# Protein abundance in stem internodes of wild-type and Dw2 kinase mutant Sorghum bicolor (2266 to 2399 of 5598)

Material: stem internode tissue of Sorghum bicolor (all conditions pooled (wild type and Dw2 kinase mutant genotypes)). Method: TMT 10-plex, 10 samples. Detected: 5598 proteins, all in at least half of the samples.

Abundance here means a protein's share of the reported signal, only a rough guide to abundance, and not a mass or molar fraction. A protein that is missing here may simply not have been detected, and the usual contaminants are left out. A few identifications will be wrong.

2266. Sobic.002G248700.1 – Arabidopsis Rice expressed protein [95 ppm]
2267. Sobic.001G525500.1 – Arabidopsis hercules receptor kinase 1 Rice TKL_IRAK_CrRLK1L-1.6 - The CrRLK1L-1 subfamily has homology to the CrRLK1L homolog, expressed [95 ppm]
2268. Sobic.004G256000.1 – Arabidopsis S-adenosyl-L-methionine-dependent methyltransferases superfamily protein Rice NOL1/NOP2/sun family protein, putative, expressed [95 ppm]
2269. Sobic.006G033101.1 – Arabidopsis cleavage and polyadenylation specificity factor 160 Rice cleavage and polyadenylation specificity factor subunit 1, putative, expressed [95 ppm]
2270. Sobic.005G042000.1 – Arabidopsis ribulose bisphosphate carboxylase small chain 1A Rice ribulose bisphosphate carboxylase small chain, chloroplast precursor, putative, expressed [95 ppm]
2271. Sobic.002G192900.2 – Arabidopsis Rice expressed protein [95 ppm]
2272. Sobic.002G358400.1 – Arabidopsis eukaryotic release factor 1-3 Rice eukaryotic peptide chain release factor subunit 1-1, putative, expressed [95 ppm]
2273. Sobic.002G333600.1 – Arabidopsis Adenine nucleotide alpha hydrolases-like superfamily protein Rice universal stress protein domain containing protein, putative, expressed [95 ppm]
2274. Sobic.003G063000.1 – Arabidopsis importin alpha isoform 9 Rice expressed protein [94 ppm]
2275. Sobic.007G091000.1 – Arabidopsis thioredoxin domain-containing protein 9 homolog Rice thioredoxin domain-containing protein 9, putative, expressed [94 ppm]
2276. Sobic.010G132100.1 – Arabidopsis Thioredoxin superfamily protein Rice thioredoxin domain-containing protein 17, putative, expressed [94 ppm]
2277. Sobic.002G053900.1 – Arabidopsis germin-like protein 10 Rice Cupin domain containing protein, expressed [94 ppm]
2278. Sobic.009G088000.2 – Arabidopsis WPP domain-interacting protein 1 Rice expressed protein [94 ppm]
2279. Sobic.002G371200.1 – Arabidopsis probable small nuclear ribonucleoprotein G Rice LSM domain containing protein, expressed [94 ppm]
2280. Sobic.004G077800.2 – Arabidopsis RNA polymerase I subunit 43 Rice DNA-directed RNA polymerase subunit, putative, expressed [94 ppm]
2281. Sobic.002G046700.1 – Arabidopsis NAD(P)-binding Rossmann-fold superfamily protein Rice versicolorin reductase, putative, expressed [94 ppm]
2282. Sobic.003G042200.4 – Arabidopsis Leucine-rich repeat (LRR) family protein Rice retrotransposon protein, putative, unclassified, expressed [94 ppm]
2283. Sobic.004G063500.1 – Arabidopsis secE/sec61-gamma protein transport protein Rice protein transport protein SEC61 subunit gamma, putative, expressed [94 ppm]
2284. Sobic.006G271500.1 – Arabidopsis phosphomannomutase Rice phosphomannomutase, putative, expressed [93 ppm]
2285. Sobic.009G171100.1 – Arabidopsis prenylated RAB acceptor 1.B4 Rice prenylated rab acceptor, putative, expressed [93 ppm]
2286. Sobic.005G096101.1 [93 ppm]
2287. Sobic.007G014200.1 – Arabidopsis Peroxidase superfamily protein Rice peroxidase precursor, putative, expressed [93 ppm]
2288. Sobic.009G077300.1 – Arabidopsis Protein kinase superfamily protein Rice protein kinase, putative, expressed [93 ppm]
2289. Sobic.002G042300.1 – Arabidopsis alpha/beta-Hydrolases superfamily protein Rice gibberellin receptor GID1L2, putative, expressed [93 ppm]
2290. Sobic.007G139500.2 – Arabidopsis phosphofructokinase 5 Rice phosphofructokinase, putative, expressed [93 ppm]
2291. Sobic.009G244900.3 – Arabidopsis sterol methyltransferase 1 Rice cycloartenol-C-24-methyltransferase 1, putative, expressed [93 ppm]
2292. Sobic.005G064100.2 – Arabidopsis Armadillo/beta-catenin-like repeat [93 ppm]
2293. Sobic.004G223000.1 – Arabidopsis binding [93 ppm]
2294. Sobic.001G101900.1 [93 ppm]
2295. Sobic.004G212100.1 – Arabidopsis pentatricopeptide (PPR) repeat-containing protein Rice PPR repeat domain containing protein, putative, expressed [93 ppm]
2296. Sobic.003G200501.1 – Arabidopsis Histone superfamily protein Rice Core histone H2A/H2B/H3/H4 domain containing protein, putative, expressed [93 ppm]
2297. Sobic.002G058300.2 – Arabidopsis PHD finger family protein / bromo-adjacent homology (BAH) domain-containing protein Rice ES43 protein, putative, expressed [93 ppm]
2298. Sobic.002G389500.1 – Arabidopsis homologue of NAP57 Rice h/ACA ribonucleoprotein complex subunit 4, putative, expressed [93 ppm]
2299. Sobic.009G149800.1 – Arabidopsis Proteinase inhibitor, propeptide Rice subtilisin N-terminal Region family protein, expressed [93 ppm]
2300. Sobic.008G052200.1 – Arabidopsis beta galactosidase 9 Rice beta-galactosidase precursor, putative, expressed [93 ppm]
2301. Sobic.004G345700.2 – Arabidopsis Ypt/Rab-GAP domain of gyp1p superfamily protein Rice TBC domain containing protein, expressed [92 ppm]
2302. Sobic.010G017000.1 – Arabidopsis RNA-binding (RRM/RBD/RNP motifs) family protein Rice RNA recognition motif containing protein, putative, expressed [92 ppm]
2303. Sobic.003G226700.1 – Arabidopsis ATP binding microtubule motor family protein Rice kinesin motor domain containing protein, putative, expressed [92 ppm]
2304. Sobic.007G031600.1 – Arabidopsis Zinc finger C-x8-C-x5-C-x3-H type family protein Rice zinc finger C-x8-C-x5-C-x3-H type family protein, expressed [92 ppm]
2305. Sobic.003G446100.4 – Arabidopsis Tudor/PWWP/MBT superfamily protein Rice PWWP domain containing protein, expressed [92 ppm]
2306. Sobic.003G215700.1 – Arabidopsis ATP synthase epsilon chain, mitochondrial Rice ATP synthase epsilon chain, mitochondrial, putative, expressed [92 ppm]
2307. Sobic.001G021000.1 – Arabidopsis nicotinate phosphoribosyltransferase 1 Rice nicotinate phosphoribosyltransferase family domain containing protein, expressed [92 ppm]
2308. Sobic.001G226100.2 – Arabidopsis mitochondrial ribosomal protein L11 Rice L11 domain containing ribosomal protein, putative, expressed [92 ppm]
2309. Sobic.001G281500.1 – Arabidopsis CLP protease P4 Rice OsClp11 - Putative Clp protease homologue, expressed [92 ppm]
2310. Sobic.007G145100.1 – Arabidopsis Rice SGT1 protein, putative, expressed [92 ppm]
2311. Sobic.001G537500.1 – Arabidopsis P-loop containing nucleoside triphosphate hydrolases superfamily protein Rice GTP-binding protein, putative, expressed [92 ppm]
2312. Sobic.001G301700.2 – Arabidopsis DnaJ domain [92 ppm]
2313. Sobic.007G171000.1 – Arabidopsis monodehydroascorbate reductase 1 Rice monodehydroascorbate reductase, putative, expressed [92 ppm]
2314. Sobic.003G437800.1 – Arabidopsis Rice abscisic stress-ripening, putative, expressed [92 ppm]
2315. Sobic.006G238000.1 [92 ppm]
2316. Sobic.009G022100.1 [92 ppm]
2317. Sobic.001G207000.1 – Arabidopsis RNA-binding KH domain-containing protein Rice KH domain containing protein, putative, expressed [92 ppm]
2318. Sobic.009G185800.1 – Arabidopsis Translation initiation factor SUI1 family protein Rice translation initiation factor SUI1, putative, expressed [92 ppm]
2319. Sobic.004G209800.1 – Arabidopsis LETM1-like protein Rice calcium-binding mitochondrial protein anon-60Da, putative, expressed [92 ppm]
2320. Sobic.001G231000.1 – Arabidopsis glutamate-ammonia ligases [92 ppm]
2321. Sobic.004G172700.1 – Arabidopsis cytosolic invertase 2 Rice plant neutral invertase domain containing protein, expressed [92 ppm]
2322. Sobic.005G092000.6 – Arabidopsis NB-ARC domain-containing disease resistance protein Rice resistance protein, putative, expressed [91 ppm]
2323. Sobic.001G037400.1 – Arabidopsis Leucine-rich repeat protein kinase family protein Rice expressed protein [91 ppm]
2324. Sobic.010G032700.1 – Arabidopsis protein arginine methyltransferase 10 Rice methyltransferase domain containing protein, expressed [91 ppm]
2325. Sobic.001G424800.1 – Arabidopsis myosin heavy chain-related Rice myosin heavy chain-related, putative, expressed [91 ppm]
2326. Sobic.009G227400.1 – Arabidopsis Zinc-binding ribosomal protein family protein Rice 60S ribosomal protein L37a, putative, expressed [91 ppm]
2327. Sobic.006G147000.2 – Arabidopsis Ribosomal protein L14 Rice ribosomal protein L14, putative, expressed [91 ppm]
2328. Sobic.006G150600.1 – Arabidopsis IAA-leucine-resistant (ILR1)-like 3 Rice hydrolase, putative, expressed [91 ppm]
2329. Sobic.009G055400.1 – Arabidopsis Rice expressed protein [91 ppm]
2330. Sobic.001G155000.1 – Arabidopsis DNA-directed RNA polymerase family protein Rice DNA-directed RNA polymerase II subunit RPB2, putative, expressed [91 ppm]
2331. Sobic.003G216300.3 – Arabidopsis pleiotropic drug resistance 12 Rice pleiotropic drug resistance protein, putative, expressed [91 ppm]
2332. Sobic.004G002100.1 – Arabidopsis extra-large GTP-binding protein 3 Rice G-protein alpha subunit, putative, expressed [91 ppm]
2333. Sobic.003G252100.1 – Arabidopsis Homeodomain-like transcriptional regulator Rice DDT, putative, expressed [91 ppm]
2334. Sobic.003G190600.1 – Arabidopsis Vesicle transport v-SNARE family protein Rice vesicle transport v-SNARE protein, putative, expressed [90 ppm]
2335. Sobic.006G221000.1 – Arabidopsis starch synthase 3 Rice soluble starch synthase 3, chloroplast precursor, putative, expressed [90 ppm]
2336. Sobic.003G104600.1 – Arabidopsis NmrA-like negative transcriptional regulator family protein Rice isoflavone reductase, putative, expressed [90 ppm]
2337. Sobic.003G377700.1 – Arabidopsis Nodulin MtN3 family protein Rice nodulin MtN3 family protein, putative, expressed [90 ppm]
2338. Sobic.010G189300.2 – Arabidopsis photosystem I light harvesting complex gene 3 Rice chlorophyll A-B binding protein, putative, expressed [90 ppm]
2339. Sobic.003G115900.1 – Arabidopsis TOPLESS-related 2 Rice lissencephaly type-1-like homology motif, putative, expressed [90 ppm]
2340. Sobic.001G205100.1 – Arabidopsis Rice expressed protein [90 ppm]
2341. Sobic.006G048700.1 – Arabidopsis Plant stearoyl-acyl-carrier-protein desaturase family protein Rice acyl-desaturase, chloroplast precursor, putative, expressed [90 ppm]
2342. Sobic.009G254400.1 – Arabidopsis Leucine-rich repeat (LRR) family protein Rice polygalacturonase inhibitor 1 precursor, putative, expressed [90 ppm]
2343. Sobic.009G214200.1 – Arabidopsis Glycinamide ribonucleotide (GAR) synthetase Rice phosphoribosylamine--glycine ligase, putative, expressed [90 ppm]
2344. Sobic.003G132000.1 – Arabidopsis proteasome family protein Rice proteasome subunit, putative, expressed [89 ppm]
2345. Sobic.006G114400.1 – Arabidopsis glutaredoxin 4 Rice OsGrx_S15.1 - glutaredoxin subgroup II, expressed [89 ppm]
2346. Sobic.001G408500.1 – Arabidopsis Rice alpha-taxilin, putative, expressed [89 ppm]
2347. Sobic.001G155400.1 – Arabidopsis NagB/RpiA/CoA transferase-like superfamily protein Rice initiation factor 2 subunit family domain containing protein, expressed [89 ppm]
2348. Sobic.004G351400.1 – Arabidopsis O-methyltransferase family protein Rice O-methyltransferase, putative, expressed [89 ppm]
2349. Sobic.001G039400.2 – Arabidopsis Ribosomal protein S26e family protein Rice 40S ribosomal protein S26, putative, expressed [89 ppm]
2350. Sobic.010G068400.2 – Arabidopsis serine/arginine-rich 22 Rice RNA recognition motif containing protein, expressed [89 ppm]
2351. Sobic.004G247100.1 – Arabidopsis Peptidase family M48 family protein Rice peptidase, putative, expressed [89 ppm]
2352. Sobic.006G173200.2 – Arabidopsis WD-40 repeat family protein / beige-related Rice beige/BEACH domain containing protein, expressed [89 ppm]
2353. Sobic.004G078700.1 – Arabidopsis Tubulin binding cofactor C domain-containing protein Rice tubulin binding cofactor C, putative, expressed [89 ppm]
2354. Sobic.003G030500.1 – Arabidopsis DEA(D/H)-box RNA helicase family protein Rice DEAD-box ATP-dependent RNA helicase, putative, expressed [89 ppm]
2355. Sobic.002G329900.1 – Arabidopsis histone H2A 2 Rice core histone H2A/H2B/H3/H4, putative, expressed [89 ppm]
2356. Sobic.006G281800.1 – Arabidopsis RAB GTPASE HOMOLOG B18 Rice ras-related protein, putative, expressed [89 ppm]
2357. Sobic.010G008600.1 – Arabidopsis cellulose synthase-like D3 Rice CSLD2 - cellulose synthase-like family D, expressed [89 ppm]
2358. Sobic.004G270500.1 – Arabidopsis alternative oxidase 1A Rice transposon protein, putative, unclassified, expressed [89 ppm]
2359. Sobic.003G235500.1 – Arabidopsis Rice expressed protein [89 ppm]
2360. Sobic.002G084800.1 – Arabidopsis Protein of unknown function (DUF3411) Rice expressed protein [89 ppm]
2361. Sobic.006G224800.1 – Arabidopsis Rice expressed protein [89 ppm]
2362. Sobic.008G049100.1 – Arabidopsis Rice nucleolar protein family 6, putative, expressed [89 ppm]
2363. Sobic.002G294200.1 – Arabidopsis Endomembrane protein 70 protein family Rice transmembrane 9 superfamily member, putative, expressed [89 ppm]
2364. Sobic.005G126800.1 – Arabidopsis long chain base2 Rice serine palmitoyltransferase 2, putative, expressed [89 ppm]
2365. Sobic.002G430900.2 – Arabidopsis Tudor/PWWP/MBT superfamily protein Rice PWWP domain containing protein, expressed [89 ppm]
2366. Sobic.010G173700.1 – Arabidopsis tetraspanin2 Rice tetraspanin family protein, putative, expressed [88 ppm]
2367. Sobic.010G220900.2 – Arabidopsis thioredoxin O1 Rice thioredoxin, putative, expressed [88 ppm]
2368. Sobic.001G046900.1 – Arabidopsis photosystem I subunit D-2 Rice photosystem I reaction center subunit II, chloroplast precursor, putative, expressed [88 ppm]
2369. Sobic.001G395300.1 – Arabidopsis nuclear encoded CLP protease 5 Rice OsClp4 - Putative Clp protease homologue, expressed [88 ppm]
2370. Sobic.004G007600.1 – Arabidopsis Glycosyltransferase family 61 protein Rice glycosyltransferase protein, putative, expressed [88 ppm]
2371. Sobic.003G227100.1 – Arabidopsis adaptin family protein Rice adaptin, putative, expressed [88 ppm]
2372. Sobic.002G079100.2 – Arabidopsis SU(VAR)3-9 homolog 1 Rice histone-lysine N-methyltransferase, H3 lysine-9 specific SUVH1, putative, expressed [88 ppm]
2373. Sobic.010G205300.1 – Arabidopsis Protein of unknown function (DUF2012) Rice secreted salivary protein, putative, expressed [88 ppm]
2374. Sobic.001G382700.5 – Arabidopsis Leucine-rich repeat protein kinase family protein Rice inactive receptor kinase At2g26730 precursor, putative, expressed [88 ppm]
2375. Sobic.006G277600.1 – Arabidopsis Peroxidase superfamily protein Rice peroxidase precursor, putative, expressed [88 ppm]
2376. Sobic.009G171000.1 – Arabidopsis exocyst subunit exo70 family protein B1 Rice exo70 exocyst complex subunit domain containing protein, expressed [88 ppm]
2377. Sobic.001G416600.1 – Arabidopsis rhamnose biosynthesis 1 Rice NAD dependent epimerase/dehydratase family domain containing protein, expressed [88 ppm]
2378. Sobic.003G182400.1 – Arabidopsis DNA-damage-repair/toleration protein (DRT102) Rice DNA-damage-repair/toleration protein DRT102, putative, expressed [88 ppm]
2379. Sobic.001G416700.1 – Arabidopsis arginine biosynthesis protein ArgJ family Rice arginine biosynthesis bifunctional protein argJ 1, putative, expressed [88 ppm]
2380. Sobic.008G089100.1 – Arabidopsis ARM repeat superfamily protein Rice armadillo/beta-catenin repeat family protein, putative, expressed [88 ppm]
2381. Sobic.001G260701.1 – Arabidopsis alanine aminotransferase 2 Rice aminotransferase, classes I and II, domain containing protein, expressed [88 ppm]
2382. Sobic.001G478000.1 – Arabidopsis Nitrogen regulatory PII-like, alpha/beta Rice CutA, chloroplast precursor, putative, expressed [87 ppm]
2383. Sobic.001G254300.1 – Arabidopsis Oxidoreductase family protein Rice uncharacterized oxidoreductase, putative, expressed [87 ppm]
2384. Sobic.001G493900.1 – Arabidopsis beta-galactosidase 3 Rice beta-galactosidase, putative, expressed [87 ppm]
2385. Sobic.007G087800.1 – Arabidopsis Afadin/alpha-actinin-binding protein Rice expressed protein [87 ppm]
2386. Sobic.001G063500.1 – Arabidopsis FASCICLIN-like arabinogalactan protein 17 precursor Rice fasciclin domain containing protein, expressed [87 ppm]
2387. Sobic.003G171400.2 – Arabidopsis HEAT repeat-containing protein Rice HEAT repeat family protein, putative, expressed [87 ppm]
2388. Sobic.002G399900.1 – Arabidopsis rhomboid protein-related Rice OsRhmbd13 - Putative Rhomboid homologue, expressed [87 ppm]
2389. Sobic.003G221000.1 – Arabidopsis Tetratricopeptide repeat (TPR)-like superfamily protein Rice PPR repeat domain containing protein, putative, expressed [87 ppm]
2390. Sobic.010G040100.1 – Arabidopsis Rice expressed protein [87 ppm]
2391. Sobic.007G225700.1 – Arabidopsis Class-II DAHP synthetase family protein Rice phospho-2-dehydro-3-deoxyheptonate aldolase, chloroplast precursor, putative, expressed [87 ppm]
2392. Sobic.005G004400.2 – Arabidopsis ubiquitin activating enzyme 2 Rice ubiquitin-activating enzyme, putative, expressed [87 ppm]
2393. Sobic.003G028600.2 [87 ppm]
2394. Sobic.005G178300.1 – Arabidopsis Cyclophilin-like peptidyl-prolyl cis-trans isomerase family protein Rice peptidyl-prolyl cis-trans isomerase, putative, expressed [87 ppm]
2395. Sobic.008G022500.1 – Arabidopsis galacturonosyltransferase 7 Rice glycosyl transferase, family 8, putative, expressed [86 ppm]
2396. Sobic.010G010900.1 – Arabidopsis Rice expressed protein [86 ppm]
2397. Sobic.009G188000.1 – Arabidopsis flavodoxin-like quinone reductase 1 Rice NADPH-dependent FMN reductase domain containing protein, expressed [86 ppm]
2398. Sobic.008G123600.1 – Arabidopsis nucleoside diphosphate kinase 2 Rice nucleoside diphosphate kinase, putative, expressed [86 ppm]
2399. Sobic.008G113000.2 – Arabidopsis purple acid phosphatase 10 Rice Ser/Thr protein phosphatase family protein, putative, expressed [86 ppm]